**Mus musculus Itm2c, Integral membrane protein 2C [Q91VK4]**

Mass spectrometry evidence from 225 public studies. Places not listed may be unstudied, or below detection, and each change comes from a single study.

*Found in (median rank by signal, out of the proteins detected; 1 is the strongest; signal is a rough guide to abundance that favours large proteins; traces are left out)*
mast cells: rank 380 of 6600 (1 study)
E0771 cells: rank 760 of 6000 (1 study)
pulmonary artery smooth muscle cells: rank 540 of 2200 (1 study)
Hepa 1-6 cells: rank 1000 of 6100 (2 studies, 580 to 1400)
Neuro-2a cells: rank 890 of 4700 (2 studies, 850 to 930)
lymph node fibroblastic reticular cells: rank 860 of 2800 (1 study)
cerebrospinal fluid: rank 830 of 2100 (2 studies, 320 to 1300)
forebrain excitatory neurons: rank 1300 of 4700 (1 study)
dentate gyrus: rank 1400 of 4700 (1 study)
hippocampal neurons: rank 1800 of 7300 (2 studies, 1200 to 2300)
hippocampal CA pyramidal cell layer: rank 1400 of 3800 (1 study)
hepatoma cells: rank 2300 of 8600 (1 study)
cultured hippocampal neurons: rank 1700 of 4400 (1 study)
hippocampal slice culture: rank 1100 of 1800 (1 study)
striatum: rank 2100 of 6100 (6 studies, 1400 to 3200)
spinal cord stem cell cultures: rank 2400 of 7700 (1 study)
neural stem cells: rank 1800 of 4000 (1 study)
hypothalamus: rank 2200 of 6200 (6 studies, 900 to 2600)
prefrontal cortex: rank 2300 of 6200 (3 studies, 1700 to 2400)
cortico-hippocampal neurons: rank 1800 of 3800 (1 study)
frontal cortex: rank 2200 of 5400 (2 studies, 1800 to 2600)
circle of Willis: rank 1900 of 4000 (1 study)
3T3-L1 adipocytes: rank 1600 of 3000 (1 study)
primary neurons: rank 2900 of 9200 (1 study)
calvarial osteoblasts: rank 2100 of 4800 (1 study)
hippocampus: rank 2100 of 4800 (32 studies, middle half 1800 to 2500)
cortex: rank 2000 of 4200 (3 studies, 1700 to 2200)
mixed forebrain culture: rank 1800 of 3300 (1 study)
embryonic fibroblasts: rank 2500 of 6400 (10 studies, middle half 2100 to 3500)
C2C12 myotubes: rank 2300 of 5300 (2 studies, 1800 to 2800)
cortical thymic epithelial cells: rank 1700 of 2900 (1 study)
ML-1 cells: rank 2700 of 7000 (1 study)
brain: rank 2500 of 6000 (28 studies, middle half 2200 to 3400)
glomeruli: rank 3200 of 9700 (1 study)
podocytes: rank 2800 of 7400 (1 study)
corpus callosum: rank 2400 of 5100 (2 studies, 2000 to 2700)
astrocytes: rank 2700 of 6800 (2 studies, 1400 to 4000)
nucleus accumbens: rank 2500 of 5400 (1 study)
fibroblasts: rank 3000 of 7900 (1 study)
cultured microglia: rank 2900 of 7000 (1 study)
brain endothelial cells: rank 2600 of 5500 (3 studies, 2400 to 4000)
splenic red pulp macrophages: rank 2800 of 6400 (1 study)
cerebral cortex: rank 2800 of 6500 (10 studies, middle half 2600 to 3300)
pericytes: rank 2500 of 5000 (1 study)
cerebellum: rank 2800 of 6300 (6 studies, 1700 to 4200)
thalamus: rank 3400 of 8800 (1 study)
MutuDC cells: rank 2900 of 6400 (1 study)
neural progenitor cells: rank 2900 of 6300 (1 study)
lung fibroblasts: rank 3200 of 7100 (1 study)
LLC cells: rank 2800 of 5500 (1 study)
GT1-7 cells: rank 2500 of 4200 (1 study)
forebrain: rank 3400 of 7600 (1 study)
J774A.1 cells: rank 3100 of 5900 (1 study)
hematopoietic progenitor cells: rank 3300 of 6600 (1 study)
microglia: rank 3400 of 6700 (6 studies, 3000 to 4600)
cortical neurons: rank 2900 of 4700 (3 studies, 1100 to 2900)
tenocytes: rank 3400 of 6200 (1 study)
pancreatic islets: rank 3600 of 7200 (4 studies, 2400 to 4400)
dorsal root ganglion: rank 3900 of 7900 (3 studies, 1800 to 4400)
glomerulus: rank 3600 of 6300 (1 study)
kidney glomerulus: rank 4300 of 8800 (1 study)
MIN6 cells: rank 4300 of 8300 (1 study)
thoracic aorta: rank 4200 of 7900 (1 study)
retina: rank 4100 of 7300 (3 studies, 4000 to 5000)
anterior presomitic mesoderm: rank 4300 of 7800 (1 study)
lung: rank 4300 of 8000 (4 studies, 4000 to 6300)
peritoneal macrophages: rank 4000 of 6800 (1 study)
CD8 T cells: rank 4000 of 6700 (2 studies, 3900 to 4100)
mini-oocytes: rank 3900 of 6000 (1 study)
posterior presomitic mesoderm: rank 4600 of 7800 (1 study)
sciatic nerve: rank 4400 of 7100 (2 studies, 4300 to 4400)
somites: rank 4600 of 7800 (1 study)
thymus: rank 4700 of 7900 (2 studies, 4300 to 5000)
kidney: rank 5000 of 8600 (2 studies, 3900 to 6000)
primary myoblasts: rank 4200 of 6000 (1 study)
liver sinusoidal endothelial cells: rank 4400 of 6500 (1 study)
NIH-3T3 cells: rank 4500 of 6800 (2 studies, 4500 to 4600)
Th2 cells: rank 4700 of 7200 (1 study)
embryo head: rank 4900 of 7400 (1 study)
liver: rank 5900 of 11000 (1 study)
spinal cord macrophages: rank 5300 of 8400 (1 study)
C2C12 cells: rank 5000 of 7200 (1 study)
B16-F10 cells: rank 5100 of 7400 (1 study)
ovary: rank 5400 of 7900 (1 study)
visceral adipose tissue: rank 5800 of 8700 (1 study)
testis: rank 5800 of 8400 (3 studies, 4400 to 6900)
subcutaneous adipose tissue: rank 6000 of 8700 (1 study)

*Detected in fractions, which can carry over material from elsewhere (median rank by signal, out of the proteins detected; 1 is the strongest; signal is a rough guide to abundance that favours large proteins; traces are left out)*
B16-F1R2 cells, extracellular vesicles: rank 33 of 1500 (1 study)
B16-F10 cells, extracellular vesicles: rank 33 of 1400 (2 studies, 28 to 38)
B16-F1 cells, extracellular vesicles: rank 53 of 1500 (1 study)
brain, amyloid plaques: rank 170 of 610 (1 study)
E0771 LM2 cells, plasma membrane: rank 590 of 3300 (1 study)
striatum, synaptic membranes: rank 690 of 3000 (1 study)
cortical neuron neurites, neurites: rank 910 of 4500 (1 study)
dermal microvascular endothelial cells, extracellular vesicles: rank 790 of 3300 (1 study)
hippocampus, synaptosomes: rank 1000 of 5600 (2 studies, 720 to 1300)
brain, extracellular vesicles: rank 1000 of 3700 (1 study)
cortical neuron soma, soma: rank 1300 of 5800 (1 study)
cerebral cortex, synaptosomes: rank 1600 of 8100 (1 study)
bone marrow, membranes: rank 2000 of 8900 (1 study)
cerebral cortex, cytosol: rank 2200 of 8200 (1 study)
hippocampus, cytosol: rank 2200 of 7800 (1 study)
striatum, synaptosomes: rank 2300 of 7800 (1 study)

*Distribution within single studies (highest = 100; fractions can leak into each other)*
cultured microglia 100, microglia 46, BV-2 cells 8
hippocampus 100, cerebral cortex 99, cerebellum 50
brain 100, liver 43, kidney 41
brain 100, lung 32, spleen 18
dorsal spinal cord 100, dorsal root ganglion 47, sciatic nerve 32
septum 100, striatum 89, hippocampus 72, olfactory bulb 72, down to cerebellum 50
fractions of 4T1 cells: small extracellular vesicles 100, 2800 g pellet 53, blebbisomes 35, large extracellular vesicles 32, down to motile vesicles 27

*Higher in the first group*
whole aorta of Srf-floxed mice treated with tamoxifen | smooth muscle Srf knockout vs Cre-negative control | 2.5× (n=6)
splenic CD23+ B cells from mice, purified and stimulated in vitro | TLR9 ligand added vs none, in wild-type B cells stimulated with anti-IgM and anti-CD40 | 1.9× (n=4)
splenic CD23+ B cells from mice, purified and stimulated in vitro | TLR9 ligand added vs none, in Rock1 knockout B cells stimulated with anti-IgM and anti-CD40 | 1.8× (n=4)
cytoplasmic fraction of bone marrow cells from INR leukemic mice co-cultured with bone marrow endothelial cells | Compound 27 Elovl1 inhibitor (5 days) vs vehicle | 1.9× (n=3)
membrane fraction of bone marrow cells from INR leukemic mice co-cultured with bone marrow endothelial cells | Compound 27 Elovl1 inhibitor (7 days) vs vehicle | 2.4× (n=3)
laser-microdissected brain tissue regions of mice | amyloid plaques of APPPS1-21 mice vs regions of non-transgenic littermates | 6.4× (n=6)
laser-microdissected brain tissue regions of mice | tissue adjacent to plaques in APPPS1-21 mice vs regions of non-transgenic littermates | 2.2× (n=6)
brain of C57BL/6J mice | 4 weeks vs 1 week of age | 2.5× (n=9)
C2C12 mouse myotubes | sorafenib vs DMSO | 4.1× (n=3)
primary CD4+ T cells from mice transduced with an empty vector | CD3/CD28 activation for 24 h vs non-stimulated, empty vector | 1.8× (n=4)
primary CD4+ T cells from mice transduced with an empty vector | CD3/CD28 activation for 48 h vs non-stimulated, empty vector | 3.7× (n=4)
EpCAM+ colonic epithelial cells sorted from distal colon of C57BL/6 mice | wild-type C. rodentium-attached cells (6 dpi) vs uninfected | 1.4× (n=3)
corpus callosum of mice | lysolecithin lesion at 7 dpi vs no injection | 1.6× (n=4)
mouse embryonic fibroblasts and early iPSC colonies during reprogramming with Yamanaka factors | CYLD-deficient vs wild-type, day 3 of reprogramming | 2.4× (n=3)
mouse embryonic fibroblasts and early iPSC colonies during reprogramming with Yamanaka factors | CYLD-deficient vs wild-type, day 4 of reprogramming | 1.8× (n=3)
mouse EPP2 pancreatic cancer cells with doxycycline-induced Cas9 | 50 nM rapamycin (40 h) vs DMSO in Elp3 knockout cells | 1.5× (n=5)
mouse Hepa1-6 hepatoma cells | 6-AN/Cys@ZIF-8 (24 h) vs untreated | 1.6× (n=4)
hippocampus of mice | 5xFAD vs wild type | 1.5× (n=6)
J774.2 mouse macrophage cells | Mycobacterium tuberculosis infection (MOI 5, 24 h) vs uninfected | 3.1× (n=3)
extracellular vesicles from J774 mouse macrophage cultures | Coxiella burnetii infection vs uninfected | 3.8×
liver of mice | CDAHFD vs regular chow | 1.6× (n=6)
livers of adult female mice after 24 h fasting | hepatocyte Tsc1 knockout with RagA GTP vs wild type | 1.5× (n=4)
cultured primary mouse mast cells | IL-4 vs untreated | 3.1× (n=4)
cultured primary mouse mast cells | IgE and IL-4 vs untreated | 4.3× (n=4)
cultured primary mouse mast cells | IL-4 and IL-33 vs untreated | 4.2× (n=4)
cultured primary mouse mast cells | IgE, IL-4 and IL-33 vs untreated | 4.3× (n=4)
mouse MBEC4 brain microvascular endothelial cells | low arginine vs normal arginine medium, both with GCN2iB | 1.8× (n=3)
mouse embryonic fibroblast (MEF) cells | osmotic stress (sucrose 450 mosm/L, 24 h) vs control medium, both mock transfected | 8.9× (n=5)
mouse embryonic fibroblast (MEF) cells | osmotic stress (sucrose 450 mosm/L, 24 h) vs control medium, both Bpgm knockdown | 44× (n=5)
MutuDC dendritic cell line from mouse | CpG vs mock | 1.9× (n=3)
MutuDC dendritic cell line from mouse | bafilomycin A1 vs mock | 13× (n=3)
pancreas of mice | cerulein-induced acute pancreatitis vs sham | 1.8× (n=6)
pancreatic islets of female mice | beta-cell Vps41 knockout vs floxed control | 2× (n=3)
phagosomes isolated from RAW264.7 mouse macrophages | IFN-γ activation vs resting | 4.5× (n=3)
RAW264.7-Dox-Cas9 mouse macrophage cells with Cas9 induced by doxycycline | LPS vs untreated, in ROSA control knockout cells | 1.9× (n=3)
synaptic membrane fraction from striatum of mice | glutamatergic neuron-specific Fbxo7 knockout vs wild type | 1.6× (n=3)
in vitro polarised CD4+ T cells from spleen and lymph nodes of mice | HDAC1 knockout vs wild type, under classical Th2 polarisation | 1.5× (n=4)

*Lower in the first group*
secreted proteins in concentrated culture supernatant of mouse 9091 pancreatic cancer cells | trametinib plus nintedanib (7 days) vs untreated | 3× (n=3)
activated OT-1 CD8 T cells expanded in culture from mouse lymph nodes, fixed and sorted by cell cycle phase | late G1 (high phospho-Rb) vs G0/early G1 (low phospho-Rb) | 1.6× (n=3)
mouse embryonic fibroblasts and early iPSC colonies during reprogramming with Yamanaka factors | day 3 vs day 0 of reprogramming, CYLD-deficient | 2.3× (n=3)
Lin-negative leukemia stem cells sorted from spleens of leukemic mice | Slc6a6 (TauT) knockout vs wild type | 1.9× (n=5)
cultured NG2-positive pericytes from mouse skin | siRNA knockdown vs negative control siRNA | 1.6× (n=3)
mouse RAW264.7 macrophage cells | heat stress vs control | 2.1× (n=3)
murine T cells | IRE1 knockout vs wild type | 1.7× (n=3)

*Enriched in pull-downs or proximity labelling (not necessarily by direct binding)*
anti-HA pull-downs from homozygous VPS35 D620N knock-in mouse embryonic fibroblasts | LysoTag lysosome IP vs mock IP | 6.4× (n=6)
acyl-biotin exchange pull-downs from immortalized mouse bone marrow-derived macrophages | hydroxylamine-treated vs no-hydroxylamine control, untreated cells | quantified only in untreated HA+ (n=3)
acyl-biotin exchange pull-downs from immortalized mouse bone marrow-derived macrophages | hydroxylamine-treated vs no-hydroxylamine control, LPS-stimulated cells | quantified only in LPS HA+ (n=3)
anti-HA lysosome immunoprecipitates from mouse Neuro-2a neuroblastoma cells | TMEM192-3xHA anti-HA LysoIP vs untagged background, cells without human APOE | 11× (n=3)

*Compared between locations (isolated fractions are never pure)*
extracellular vesicles from mouse 4T1 breast cancer cells | MoVes vs small EVs | 3.2× lower (n=3)
laser-microdissected brain tissue regions of mice | amyloid plaques vs adjacent tissue, in APPPS1-21 mice | 2.5× higher (n=6)
Mus musculus | isolated brain endothelial cells vs full brain tissue | 1.6× lower (n=4)
Mus musculus | dorsal spinal cord vs dorsal root ganglia | 2.2× higher (n=6)
Mus musculus | cranial vs spinal motor neurons, both untreated at 0 h | 1.8× higher (n=2)
Mus musculus | kidney vs brain | 2.5× lower (n=2)
Mus musculus | liver vs brain | 2.3× lower (n=2)